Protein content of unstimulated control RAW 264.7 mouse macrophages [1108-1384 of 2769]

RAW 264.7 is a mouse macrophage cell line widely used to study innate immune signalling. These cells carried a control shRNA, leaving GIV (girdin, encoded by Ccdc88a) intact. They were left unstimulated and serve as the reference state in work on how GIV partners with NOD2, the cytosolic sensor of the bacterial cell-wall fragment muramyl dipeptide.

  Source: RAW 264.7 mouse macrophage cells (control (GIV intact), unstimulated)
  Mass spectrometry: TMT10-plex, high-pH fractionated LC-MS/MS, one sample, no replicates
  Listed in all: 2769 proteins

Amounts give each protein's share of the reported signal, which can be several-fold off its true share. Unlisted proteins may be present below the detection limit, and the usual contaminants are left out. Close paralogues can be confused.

gene_name,accession,protein,amount (ppm)
Fnbp1,Q80TY0,Formin-binding protein 1,91
Tjp2,Q9Z0U1,Tight junction protein 2,91
Acot9,Q9R0X4,"Acyl-coenzyme A thioesterase 9, mitochondrial",91
Rplp1,P47955,Large ribosomal subunit protein P1,91
Ptrh2,Q8R2Y8,"Peptidyl-tRNA hydrolase 2, mitochondrial",91
Nop2,Q922K7,28S rRNA (cytosine-C(5))-methyltransferase,90
Dhx15,O35286,ATP-dependent RNA helicase DHX15,90
Naxe,Q8K4Z3,NAD(P)H-hydrate epimerase,90
Hk1,P17710,Hexokinase-1,90
Top1,Q04750,DNA topoisomerase 1,90
Gmfg,Q9ERL7,Glia maturation factor gamma,90
Aldh3a2,P47740,Aldehyde dehydrogenase family 3 member A2,90
Leo1,Q5XJE5,RNA polymerase-associated protein LEO1,89
Dusp3,Q9D7X3,Dual specificity protein phosphatase 3,89
Emc1,Q8C7X2,ER membrane protein complex subunit 1,89
Itga6,Q61739,Integrin alpha-6,89
Atp6v1f,Q9D1K2,V-type proton ATPase subunit F,89
Ythdf1,P59326,YTH domain-containing family protein 1,89
Uqcrc1,Q9CZ13,"Cytochrome b-c1 complex subunit 1, mitochondrial",89
Mat2a,Q3THS6,S-adenosylmethionine synthase isoform type-2,89
Tlr7,P58681,Toll-like receptor 7,89
Lsm2,O35900,U6 snRNA-associated Sm-like protein LSm2,89
Inpp5d,Q9ES52,"Phosphatidylinositol 3,4,5-trisphosphate 5-phosphatase 1",88
Pofut2,Q8VHI3,GDP-fucose protein O-fucosyltransferase 2,88
Rrs1,Q9CYH6,Ribosome biogenesis regulatory protein homolog,88
Jpt1,P97825,Jupiter microtubule associated homolog 1,88
Actr1a,P61164,Alpha-centractin,88
Smndc1,Q8BGT7,Survival of motor neuron-related-splicing factor 30,88
Ap2a2,P17427,AP-2 complex subunit alpha-2,88
Nedd4l,Q8CFI0,E3 ubiquitin-protein ligase NEDD4-like,87
Adi1,Q99JT9,Acireductone dioxygenase,87
Atp1b3,P97370,Sodium/potassium-transporting ATPase subunit beta-3,87
Dnajc10,Q9DC23,DnaJ homolog subfamily C member 10,87
Erlin1,Q91X78,Erlin-1,87
Gart,Q64737,Trifunctional purine biosynthetic protein adenosine-3,86
Glipr2,Q9CYL5,Golgi-associated plant pathogenesis-related protein 1,86
Rmdn3,Q3UJU9,Regulator of microtubule dynamics protein 3,86
Copb1,Q9JIF7,Coatomer subunit beta,86
Atp6v0d1,P51863,V-type proton ATPase subunit d 1,86
Aldh4a1,Q8CHT0,"Delta-1-pyrroline-5-carboxylate dehydrogenase, mitochondrial",86
Ncln,Q8VCM8,BOS complex subunit NCLN,85
Ndufa8,Q9DCJ5,NADH dehydrogenase [ubiquinone] 1 alpha subcomplex subunit 8,85
Dlg1,Q811D0,Disks large homolog 1,85
Cmas,Q99KK2,N-acylneuraminate cytidylyltransferase,85
Lman2,Q9DBH5,Vesicular integral-membrane protein VIP36,85
Ndufa10,Q99LC3,"NADH dehydrogenase [ubiquinone] 1 alpha subcomplex subunit 10, mitochondrial",85
Naaa,Q9D7V9,N-acylethanolamine-hydrolyzing acid amidase,85
Alyref,O08583,THO complex subunit 4,85
Kif5b,Q61768,Kinesin-1 heavy chain,85
Hint2,Q9D0S9,Adenosine 5'-monophosphoramidase HINT2,85
Igf2bp2,Q5SF07,Insulin-like growth factor 2 mRNA-binding protein 2,85
Ruvbl1,P60122,RuvB-like 1,85
Hint1,P70349,Adenosine 5'-monophosphoramidase HINT1,84
Acads,Q07417,"Short-chain specific acyl-CoA dehydrogenase, mitochondrial",84
Bcat2,O35855,"Branched-chain-amino-acid aminotransferase, mitochondrial",84
Ccl2,P10148,C-C motif chemokine 2,84
Cst3,P21460,Cystatin-C,84
Lgals8,Q9JL15,Galectin-8,84
Uchl5,Q9WUP7,Ubiquitin carboxyl-terminal hydrolase isozyme L5,84
Mybbp1a,Q7TPV4,Myb-binding protein 1A,84
Stx12,Q9ER00,Syntaxin-12,83
Glo1,Q9CPU0,Lactoylglutathione lyase,83
Gtf2f2,Q8R0A0,General transcription factor IIF subunit 2,83
Luc7l2,Q7TNC4,Putative RNA-binding protein Luc7-like 2,83
Glg1,Q61543,Golgi apparatus protein 1,83
Sp110,Q8BVK9,Sp110 nuclear body protein,83
Rabep1,O35551,Rab GTPase-binding effector protein 1,82
Cbx5,Q61686,Chromobox protein homolog 5,82
Reps1,O54916,RalBP1-associated Eps domain-containing protein 1,82
Diaph1,O08808,Protein diaphanous homolog 1,82
Npc1,O35604,NPC intracellular cholesterol transporter 1,82
Pcbp2,Q61990,Poly(rC)-binding protein 2,82
Fcho2,Q3UQN2,F-BAR domain only protein 2,82
Il1b,P10749,Interleukin-1 beta,82
Larp4b,Q6A0A2,La-related protein 4B,82
Wfs1,P56695,Wolframin,82
Lrrfip2,Q91WK0,Leucine-rich repeat flightless-interacting protein 2,82
Pdcd6ip,Q9WU78,Programmed cell death 6-interacting protein,81
Ppil1,Q9D0W5,Peptidyl-prolyl cis-trans isomerase-like 1,81
Acyp1,P56376,Acylphosphatase-1,81
Pnkp,Q9JLV6,Bifunctional polynucleotide phosphatase/kinase,81
Stxbp2,Q64324,Syntaxin-binding protein 2,81
Plekho1,Q9JIY0,Pleckstrin homology domain-containing family O member 1,81
Hspa13,Q8BM72,Heat shock 70 kDa protein 13,81
Wbp11,Q923D5,WW domain-binding protein 11,81
Man2a1,P27046,Alpha-mannosidase 2,81
Napg,Q9CWZ7,Gamma-soluble NSF attachment protein,81
Pdlim1,O70400,PDZ and LIM domain protein 1,81
FAM120A,Q6A0A9,Constitutive coactivator of PPAR-gamma-like protein 1,80
Fubp3,Q3TIX6,Protein Fubp3,80
Icam1,P13597,Intercellular adhesion molecule 1,80
Zyx,Q62523,Zyxin,80
Abhd12,Q99LR1,Lysophosphatidylserine lipase ABHD12,80
Adh5,P28474,Alcohol dehydrogenase class-3,80
Ppif,Q99KR7,"Peptidyl-prolyl cis-trans isomerase F, mitochondrial",80
Lactb,Q9EP89,"Serine beta-lactamase-like protein LACTB, mitochondrial",80
Csnk2b,P67871,Casein kinase II subunit beta,80
Snrnp40,Q6PE01,U5 small nuclear ribonucleoprotein 40 kDa protein,80
S100a13,P97352,Protein S100-A13,80
Skic8,Q9ERF3,Superkiller complex protein 8,79
Rps6ka3,P18654,Ribosomal protein S6 kinase alpha-3,79
Ptpa,P58389,Serine/threonine-protein phosphatase 2A activator,79
Col1a1,P11087,Collagen alpha-1(I) chain,79
Dnajb4,Q9D832,DnaJ homolog subfamily B member 4,78
Sec31a,Q3UPL0,Protein transport protein Sec31A,78
Pyhin1,Q8BV49,Pyrin and HIN domain-containing protein 1,78
Sf3a2,Q62203,Splicing factor 3A subunit 2,78
FRRS1,Q8K385,Ferric-chelate reductase 1,78
Rcn3,Q8BH97,Reticulocalbin-3,78
Epb41,P48193,Protein 4.1,78
Rab11fip1,Q9D620,Rab11 family-interacting protein 1,77
Eif4g2,Q62448,Eukaryotic translation initiation factor 4 gamma 2,77
Dnajb6,O54946,DnaJ homolog subfamily B member 6,77
Prpf8,Q99PV0,Pre-mRNA-processing-splicing factor 8,77
Dcps,Q9DAR7,m7GpppX diphosphatase,77
Q91V76,Q91V76,Ester hydrolase C11orf54 homolog,76
Mogs,Q80UM7,Mannosyl-oligosaccharide glucosidase,76
Gnai2,P08752,Guanine nucleotide-binding protein G(i) subunit alpha-2,76
Dync1h1,Q9JHU4,Cytoplasmic dynein 1 heavy chain 1,76
Ddx39b,Q9Z1N5,Spliceosome RNA helicase Ddx39b,76
Rps15,P62843,Small ribosomal subunit protein uS19,76
Ldlrap1,Q8C142,Low density lipoprotein receptor adapter protein 1,76
Cdk11b,P24788,Cyclin-dependent kinase 11B,76
Rbm42,Q91V81,RNA-binding protein 42,76
Rab31,Q921E2,Ras-related protein Rab-31,76
Tubb6,Q922F4,Tubulin beta-6 chain,76
Kars1,Q99MN1,Lysine--tRNA ligase,76
Psat1,Q99K85,Phosphoserine aminotransferase,76
Rbm17,Q8JZX4,Splicing factor 45,76
Tubb2a,Q7TMM9,Tubulin beta-2A chain,75
Abi1,Q8CBW3,Abl interactor 1,75
Tubb4b,P68372,Tubulin beta-4B chain,75
Hspb1,P14602,Heat shock protein beta-1,75
Acadsb,Q9DBL1,"Short/branched chain specific acyl-CoA dehydrogenase, mitochondrial",75
Nipbl,Q6KCD5,Nipped-B-like protein,75
Nup54,Q8BTS4,Nuclear pore complex protein Nup54,75
Pnp2,Q9D8C9,Purine nucleoside phosphorylase,74
Cbx1,P83917,Chromobox protein homolog 1,74
Rassf2,Q8BMS9,Ras association domain-containing protein 2,74
Dag1,Q62165,Dystroglycan 1,74
Ranbp3,Q9CT10,Ran-binding protein 3,74
Tor1aip1,Q921T2,Torsin-1A-interacting protein 1,74
Dpp3,Q99KK7,Dipeptidyl peptidase 3,74
Pla2g7,Q60963,Platelet-activating factor acetylhydrolase,74
Poldip3,Q8BG81,Polymerase delta-interacting protein 3,74
Bub3,Q9WVA3,Mitotic checkpoint protein BUB3,74
Homer3,Q99JP6,Homer protein homolog 3,73
Srp72,F8VQC1,Signal recognition particle subunit SRP72,73
H2-Ab1,P01921,"H-2 class II histocompatibility antigen, A-D beta chain",73
Gm20425,E9Q035,Protein Gm20425,73
Myo1g,Q5SUA5,Unconventional myosin-Ig,73
Mrpl9,Q99N94,Large ribosomal subunit protein bL9m,73
Psmd8,Q9CX56,26S proteasome non-ATPase regulatory subunit 8,72
Cnrip1,Q5M8N0,CB1 cannabinoid receptor-interacting protein 1,72
Usp5,P56399,Ubiquitin carboxyl-terminal hydrolase 5,72
Rcc1,Q8VE37,Regulator of chromosome condensation,72
Mrps26,Q80ZS3,Small ribosomal subunit protein mS26,72
Gm10110,D3Z5M2,Polyadenylate-binding protein,72
Eif4a2,P10630,Eukaryotic initiation factor 4A-II,71
Pgm1,Q9D0F9,Phosphoglucomutase-1,71
Copa,Q8CIE6,Coatomer subunit alpha,71
Itgav,P43406,Integrin alpha-V,71
Atad3a,Q925I1,ATPase family AAA domain-containing protein 3A,71
Pkn1,P70268,Serine/threonine-protein kinase N1,71
P2rx4,Q9JJX6,P2X purinoceptor 4,71
Atp6ap1,Q9R1Q9,V-type proton ATPase subunit S1,70
Hgs,Q99LI8,Hepatocyte growth factor-regulated tyrosine kinase substrate,70
Septin11,Q8C1B7,Septin-11,70
Frg1,P97376,Protein FRG1,70
Cd14,P10810,Monocyte differentiation antigen CD14,70
Ppic,P30412,Peptidyl-prolyl cis-trans isomerase C,70
Rbbp7,Q60973,Histone-binding protein RBBP7,69
Rsad2,Q8CBB9,S-adenosylmethionine-dependent nucleotide dehydratase RSAD2,69
Uso1,Q9Z1Z0,General vesicular transport factor p115,69
Bod1l,E9Q6J5,Biorientation of chromosomes in cell division protein 1-like 1,69
Tns1,E9Q0S6,Tensin-1,69
Myo1f,P70248,Unconventional myosin-If,69
Entpd5,Q9WUZ9,Ectonucleoside triphosphate diphosphohydrolase 5,68
Wars1,P32921,"Tryptophan--tRNA ligase, cytoplasmic",68
Pgam5,Q8BX10,"Serine/threonine-protein phosphatase PGAM5, mitochondrial",68
Stoml2,Q99JB2,"Stomatin-like protein 2, mitochondrial",68
H2-Aa,P01910,"H-2 class II histocompatibility antigen, A-K alpha chain",68
Wnk1,P83741,Serine/threonine-protein kinase WNK1,68
Anp32b,Q9EST5,Acidic leucine-rich nuclear phosphoprotein 32 family member B,68
Mrps31,Q61733,Small ribosomal subunit protein mS31,68
Gnb2,P62880,Guanine nucleotide-binding protein G(I)/G(S)/G(T) subunit beta-2,68
Lrrk2,Q5S006,Leucine-rich repeat serine/threonine-protein kinase 2,68
Psme2,P97372,Proteasome activator complex subunit 2,68
Chordc1,Q9D1P4,Cysteine and histidine-rich domain-containing protein 1,68
Rpia,P47968,Ribose-5-phosphate isomerase,68
Ppp2r2a,Q6P1F6,Serine/threonine-protein phosphatase 2A 55 kDa regulatory subunit B alpha isoform,68
Atp2a2,O55143,Sarcoplasmic/endoplasmic reticulum calcium ATPase 2,67
Acsl5,Q8JZR0,Long-chain-fatty-acid--CoA ligase 5,67
Znf638,Q61464,Zinc finger protein 638,67
Sfxn3,Q91V61,Sideroflexin-3,67
Pepd,Q11136,Xaa-Pro dipeptidase,67
Fech,P22315,"Ferrochelatase, mitochondrial",67
Timm50,Q9D880,Mitochondrial import inner membrane translocase subunit TIM50,67
Xdh,Q00519,Xanthine dehydrogenase/oxidase,67
Arpc5l,Q9D898,Actin-related protein 2/3 complex subunit 5-like protein,67
Ak2,Q9WTP6,"Adenylate kinase 2, mitochondrial",67
Gpx7,Q99LJ6,Glutathione peroxidase 7,67
Arhgap30,Q640N3,Rho GTPase-activating protein 30,67
Atp5pf,P97450,"ATP synthase peripheral stalk subunit F6, mitochondrial",67
Sec63,Q8VHE0,Translocation protein SEC63 homolog,67
Dnajc1,Q61712,DnaJ homolog subfamily C member 1,66
Smu1,Q3UKJ7,WD40 repeat-containing protein SMU1,66
Rcor1,Q8CFE3,REST corepressor 1,66
Ap1m1,P35585,AP-1 complex subunit mu-1,66
Emc10,Q3TAS6,ER membrane protein complex subunit 10,66
Ctbs,Q8R242,Di-N-acetylchitobiase,66
Shmt2,Q9CZN7,"Serine hydroxymethyltransferase, mitochondrial",66
Safb2,Q80YR5,Scaffold attachment factor B2,66
H1-3,P43277,Histone H1.3,66
Mtss1,Q8R1S4,Protein MTSS 1,66
Isca2,Q9DCB8,"Iron-sulfur cluster assembly 2 homolog, mitochondrial",66
Psmd9,Q9CR00,26S proteasome non-ATPase regulatory subunit 9,65
Slc25a1,Q8JZU2,"Tricarboxylate transport protein, mitochondrial",65
Ptprc,P06800,Receptor-type tyrosine-protein phosphatase C,65
Svil,Q8K4L3,Supervillin,65
Eloa,Q8CB77,Elongin-A,65
Add1,Q9QYC0,Alpha-adducin,65
Napsa,O09043,Napsin-A,65
Tsnax,Q9QZE7,Translin-associated protein X,64
Impa1,O55023,Inositol monophosphatase 1,64
Plrg1,Q922V4,Pleiotropic regulator 1,64
Vps13c,Q8BX70,Intermembrane lipid transfer protein VPS13C,64
Rps27,Q6ZWU9,Small ribosomal subunit protein eS27,64
Cd109,Q8R422,CD109 antigen,64
Ifi47,Q61635,GTP-binding protein,64
Ppp1r10,Q80W00,Serine/threonine-protein phosphatase 1 regulatory subunit 10,64
Abhd10,Q6PE15,"Palmitoyl-protein thioesterase ABHD10, mitochondrial",64
Glrx5,Q80Y14,"Glutaredoxin-related protein 5, mitochondrial",64
Psmb9,P28076,Proteasome subunit beta type-9,64
Golga3,P55937,Golgin subfamily A member 3,64
Rnf213,E9Q555,E3 ubiquitin-protein ligase RNF213,64
Pid1,Q3UBG2,"PTB-containing, cubilin and LRP1-interacting protein",63
Ppa2,Q91VM9,"Inorganic pyrophosphatase 2, mitochondrial",63
Coa7,Q921H9,Cytochrome c oxidase assembly factor 7,63
Cox7a2l,Q61387,"Cytochrome c oxidase subunit 7A2-like, mitochondrial",63
Ube2v2,Q9D2M8,Ubiquitin-conjugating enzyme E2 variant 2,63
Smarcb1,Q9Z0H3,SWI/SNF-related matrix-associated actin-dependent regulator of chromatin subfamily B member 1,63
Snx27,Q3UHD6,Sorting nexin-27,63
Cdk5rap3,Q99LM2,CDK5 regulatory subunit-associated protein 3,62
Hmg20a,Q9DC33,High mobility group protein 20A,62
Polr2g,P62488,DNA-directed RNA polymerase II subunit RPB7,62
Sirpa,P97797,Tyrosine-protein phosphatase non-receptor type substrate 1,62
Mcee,Q9D1I5,"Methylmalonyl-CoA epimerase, mitochondrial",62
Lamtor1,Q9CQ22,Ragulator complex protein LAMTOR1,62
Pgam2,O70250,Phosphoglycerate mutase 2,62
Mrps28,Q9CY16,Small ribosomal subunit protein bS1m,62
Mrpl13,Q9D1P0,Large ribosomal subunit protein uL13m,62
Impdh2,P24547,Inosine-5'-monophosphate dehydrogenase 2,62
Drg2,Q9QXB9,Developmentally-regulated GTP-binding protein 2,61
Coq9,Q8K1Z0,"Ubiquinone biosynthesis protein COQ9, mitochondrial",61
Stom,P54116,Stomatin,61
Necap1,Q9CR95,Adaptin ear-binding coat-associated protein 1,61
Dbt,P53395,"Lipoamide acyltransferase component of branched-chain alpha-keto acid dehydrogenase complex, mitochondrial",61
Ypel5,P62700,Protein yippee-like 5,61
Isoc1,Q91V64,Isochorismatase domain-containing protein 1,61
Map7d1,A2AJI0,MAP7 domain-containing protein 1,61
Wdr82,Q8BFQ4,WD repeat-containing protein 82,61
Tuba4a,P68368,Tubulin alpha-4A chain,60
Api5,O35841,Apoptosis inhibitor 5,60
Swap70,Q6A028,Switch-associated protein 70,60
Gabarapl1,Q8R3R8,Gamma-aminobutyric acid receptor-associated protein-like 1,60
Mapk14,P47811,Mitogen-activated protein kinase 14,60
Ptgr1,Q91YR9,Prostaglandin reductase 1,60
Chid1,Q922Q9,Chitinase domain-containing protein 1,60
Cactin,Q9CS00,Splicing factor Cactin,60
Zranb2,Q9R020,Zinc finger Ran-binding domain-containing protein 2,60
Mtpn,P62774,Myotrophin,60
Arid1b,E9Q4N7,AT-rich interactive domain-containing protein 1B,60
Arhgap45,Q3TBD2,Rho GTPase-activating protein 45,60
Epx,P49290,Eosinophil peroxidase,60
Qdpr,Q8BVI4,Dihydropteridine reductase,60
Rdh13,Q8CEE7,Retinol dehydrogenase 13,59